## DNAJC2 (DnaJ (Hsp40) homolog, subfamily C, member 2), Equus caballus

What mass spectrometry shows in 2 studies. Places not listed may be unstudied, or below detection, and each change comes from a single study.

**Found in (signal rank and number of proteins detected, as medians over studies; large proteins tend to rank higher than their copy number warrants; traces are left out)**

• myofibroblasts	no. 1700 of 3200 (1 study)
• right atrium	no. 2400 of 4800 (1 study)
• left ventricle	no. 2600 of 4500 (1 study)
• right ventricle	no. 2900 of 4600 (1 study)
• left atrium	no. 2900 of 4500 (1 study)